Title: Carnitine and acylcarnitines in skeletal muscle of control mice

Skeletal muscle was taken from untreated control mice in a study comparing them with streptozotocin-treated mice, a model of insulin-deficient diabetes. Streptozotocin destroys pancreatic beta cells, so the comparison probes what happens to muscle metabolism when insulin signalling is lost. Acylcarnitines are fatty acids and other acyl groups joined to carnitine so they can be carried into mitochondria for oxidation. A targeted panel measured free carnitine and acylcarnitines from short to long chain.

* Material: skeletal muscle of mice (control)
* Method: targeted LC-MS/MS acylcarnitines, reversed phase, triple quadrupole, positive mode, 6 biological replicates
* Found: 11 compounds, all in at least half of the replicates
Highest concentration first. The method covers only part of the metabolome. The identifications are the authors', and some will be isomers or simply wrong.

1. Carnitine
2. CAR 2:0
3. CAR 18:1
4. CAR 16:0
5. CAR 4:0
6. CAR 3:0
7. CAR 18:0
8. CAR 14:0
9. CAR 5:0
10. CAR 8:0
11. CAR 12:0

Free carnitine ranks first and acetylcarnitine (C2) second, as expected for resting muscle, where acetyl groups are buffered onto carnitine. Among the long-chain species, oleoylcarnitine (C18:1) ranks above palmitoylcarnitine (C16:0) and stearoylcarnitine (C18:0), which follows the fatty acids most available for mitochondrial oxidation. Medium-chain species such as C8 and C12 rank lowest.